== Daphnia magna APZ42_016748 (Acyl carrier protein) [A0A165A4L9] ==

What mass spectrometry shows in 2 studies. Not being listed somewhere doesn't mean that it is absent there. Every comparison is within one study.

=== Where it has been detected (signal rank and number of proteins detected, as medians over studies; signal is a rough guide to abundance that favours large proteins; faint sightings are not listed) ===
  whole body	no. 570 of 4400 (1 study)
  gut	no. 870 of 5000 (1 study)
  whole organism	no. 630 of 2300 (1 study)